non-specific serine/threonine protein kinase (MARK3), Sus scrofa

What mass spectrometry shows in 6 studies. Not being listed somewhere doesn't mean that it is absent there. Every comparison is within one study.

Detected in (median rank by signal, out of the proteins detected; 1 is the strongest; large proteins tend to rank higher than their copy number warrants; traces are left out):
pancreatic ductal organoids: no. 2500 of 8300 (1 study)
caudate nucleus: no. 3400 of 5100 (1 study)
lung: no. 4000 of 6100 (1 study)
pancreas: no. 4500 of 6900 (1 study)
anterior pituitary cells: no. 4500 of 6400 (1 study)

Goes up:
longissimus dorsi muscle of large-body Lijiang pigs; 6 months vs 0 months old, large-body Lijiang pigs: 1.7-fold (n=3)